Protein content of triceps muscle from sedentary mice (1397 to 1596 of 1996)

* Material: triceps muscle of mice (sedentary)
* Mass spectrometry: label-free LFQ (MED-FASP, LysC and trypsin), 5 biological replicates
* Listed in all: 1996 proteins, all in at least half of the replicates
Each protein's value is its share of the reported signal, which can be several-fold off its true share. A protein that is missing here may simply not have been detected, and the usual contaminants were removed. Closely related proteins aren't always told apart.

Eef1b: 6.2 ppm; Rps6ka3: 6.2 ppm; Snrpb/Snrpn: 6.1 ppm; Prx: 6.1 ppm; Ablim2: 6.1 ppm; Plin3: 6.1 ppm; Agpat1: 6.1 ppm, found in 4 of 5; Nudt16: 6.1 ppm; Ddx17: 6.1 ppm; Eif4a3: 6 ppm; Romo1: 6 ppm; Mlycd: 6 ppm; Arl1: 5.9 ppm; Rras2: 5.9 ppm; Dnm2: 5.9 ppm; Pgrmc2: 5.9 ppm; Micos13: 5.9 ppm, found in 3 of 5.
Dnaja4: 5.9 ppm; Mrpl15: 5.8 ppm; Lmnb2: 5.8 ppm; Xpo7: 5.8 ppm; Acp6: 5.8 ppm; Metap1: 5.8 ppm, found in 4 of 5; Psip1: 5.8 ppm; Rab12: 5.8 ppm; Serpina1e: 5.8 ppm; Nit1: 5.8 ppm; Cand1: 5.8 ppm; Rbm24: 5.8 ppm, found in 4 of 5; Pigs: 5.8 ppm; Dynlrb1: 5.8 ppm; Psme2: 5.8 ppm; Slmap: 5.7 ppm; Lrrc47: 5.7 ppm.
Hikeshi: 5.7 ppm; Dync1i2: 5.7 ppm; Rpia: 5.7 ppm; Cav3: 5.6 ppm; Mat2b: 5.6 ppm; Esyt2: 5.6 ppm; Dnajc11: 5.6 ppm; Pmpcb: 5.5 ppm; Capg: 5.5 ppm; Vwa1: 5.5 ppm; Naa25: 5.5 ppm, found in 4 of 5; Kars1: 5.5 ppm; Pnp: 5.5 ppm, found in 4 of 5; H1-5: 5.4 ppm; As3mt: 5.4 ppm; QNG1: 5.4 ppm; Cdipt: 5.4 ppm.
Eif3h: 5.4 ppm; Rps15: 5.4 ppm; Hif1an: 5.4 ppm; Mapre2: 5.4 ppm; Entpd1: 5.4 ppm, found in 4 of 5; Ppp5c: 5.3 ppm, found in 4 of 5; Fyco1: 5.3 ppm; Pitrm1: 5.3 ppm; Clic4: 5.3 ppm; Ociad1: 5.3 ppm; Lmo7: 5.3 ppm; Eif2s2: 5.3 ppm, found in 4 of 5; Ptbp1: 5.3 ppm; Vps4b/Vps4a: 5.3 ppm; Mrpl43: 5.2 ppm; Sugt1: 5.2 ppm; Atpaf1: 5.2 ppm.
Pfdn2: 5.1 ppm; Marcks: 5.1 ppm; Phykpl: 5.1 ppm; Tomm40: 5.1 ppm; Hbs1l: 5.1 ppm; Hnrnpab: 5.1 ppm; Aamdc: 5.1 ppm; Msrb3: 5.1 ppm; Xpo1: 5.1 ppm; Sqor: 5.1 ppm; Orm1/Orm2: 5.1 ppm; Btf3l4: 5.1 ppm; Plg: 5.1 ppm; Slc16a1: 5 ppm; Diaph1: 5 ppm, found in 4 of 5; Copg1: 5 ppm; Clptm1: 5 ppm.
Ppp1r14c: 5 ppm; Steap3: 4.9 ppm; Fahd2a: 4.9 ppm, found in 3 of 5; Slirp: 4.9 ppm, found in 4 of 5; Abhd14b: 4.8 ppm, found in 4 of 5; Homer1: 4.8 ppm; Gsk3b: 4.8 ppm; Aamp: 4.8 ppm, found in 3 of 5; Col5a1: 4.8 ppm, found in 4 of 5; Alpk3: 4.8 ppm, found in 4 of 5; Nefh: 4.8 ppm, found in 4 of 5; Matr3: 4.7 ppm; Kctd12: 4.7 ppm, found in 4 of 5; Gpt2: 4.7 ppm; Tmed1: 4.7 ppm; Pdcd5: 4.7 ppm; Gpcpd1: 4.7 ppm.
Sar1a: 4.6 ppm; Ppp1r2: 4.6 ppm; Dpp7: 4.6 ppm; Tnc: 4.5 ppm, found in 4 of 5; Mospd1: 4.5 ppm; Psme4: 4.5 ppm, found in 4 of 5; Snrpd1: 4.5 ppm, found in 4 of 5; Cryz: 4.5 ppm; Nudt2: 4.5 ppm; Vkorc1l1: 4.5 ppm; Vps25: 4.5 ppm; Emc3: 4.4 ppm; Mapre1: 4.4 ppm; Apoe: 4.4 ppm, found in 4 of 5; Dnajb6: 4.4 ppm; Eif4h: 4.4 ppm; Thnsl2: 4.3 ppm, found in 4 of 5.
Hnrnpa0: 4.3 ppm; Pomgnt2: 4.3 ppm; Ogt: 4.3 ppm; Csde1: 4.3 ppm; Rab5c: 4.2 ppm; Tha1: 4.2 ppm; Eif5: 4.2 ppm; Rnf170: 4.2 ppm; Hrg: 4.2 ppm; Pls3: 4.2 ppm, found in 4 of 5; Edf1: 4.2 ppm; Amacr: 4.2 ppm; Tmpo: 4.2 ppm; Ubxn4: 4.2 ppm, found in 3 of 5; Chp1: 4.2 ppm, found in 3 of 5; Cox20: 4.1 ppm; Abcg2: 4.1 ppm.
Apoa2: 4.1 ppm, found in 3 of 5; Timm17b: 4.1 ppm, found in 4 of 5; Crip2: 4.1 ppm; Acsl6: 4.1 ppm, found in 3 of 5; Hnrnpdl: 4.1 ppm; Dpysl3: 4.1 ppm; Lrg1: 4.1 ppm; Naprt: 4.1 ppm; Skp1: 4 ppm; Gspt1/Gspt2: 4 ppm; Pdlim1: 4 ppm; Shmt2: 4 ppm; Ighm: 4 ppm; 2310061I04Rik: 4 ppm, found in 4 of 5; Epm2aip1: 4 ppm, found in 4 of 5; Inhca: 4 ppm, found in 4 of 5; Rer1: 4 ppm.
Tmed2: 3.9 ppm, found in 4 of 5; Eif4e: 3.9 ppm, found in 4 of 5; Ppif: 3.9 ppm; Entpd2: 3.9 ppm, found in 4 of 5; Vps28: 3.9 ppm; Rpl29: 3.9 ppm; Fkbp4: 3.9 ppm; Ccdc43: 3.8 ppm, found in 4 of 5; Rala: 3.8 ppm; Fus: 3.8 ppm; Tbrg4: 3.8 ppm; Lars1: 3.8 ppm; Magt1: 3.8 ppm; Lemd2: 3.7 ppm; Psmd9: 3.7 ppm, found in 4 of 5; Ddx19a: 3.7 ppm; Lzic: 3.7 ppm.
A1bg: 3.7 ppm; Dhodh: 3.7 ppm; Bcap29: 3.6 ppm; Cbr2: 3.6 ppm, found in 4 of 5; Nptn: 3.6 ppm, found in 4 of 5; Prpf19: 3.6 ppm, found in 4 of 5; P06330 (Ig heavy chain V region AC38 205.12): 3.6 ppm, found in 4 of 5; Actr1b: 3.6 ppm, found in 3 of 5; Atp6v1a: 3.5 ppm; Mecr: 3.5 ppm, found in 4 of 5; Mogs: 3.5 ppm; Capza1: 3.5 ppm; Txndc17: 3.5 ppm, found in 4 of 5; Bcam: 3.5 ppm; Smtnl1: 3.5 ppm, found in 4 of 5; Fxn: 3.5 ppm, found in 3 of 5; Rida: 3.5 ppm.
Ap2m1: 3.5 ppm, found in 3 of 5; Vps13c: 3.4 ppm, found in 4 of 5; Cdnf: 3.4 ppm, found in 4 of 5; Eif3m: 3.4 ppm, found in 4 of 5; Cutc: 3.4 ppm, found in 4 of 5; Ddt: 3.4 ppm; Gmps: 3.4 ppm; Sec23a: 3.4 ppm; Septin11: 3.4 ppm; Rcn2: 3.4 ppm, found in 4 of 5; Timm8b: 3.3 ppm; Aup1: 3.3 ppm, found in 4 of 5; Lama5: 3.3 ppm.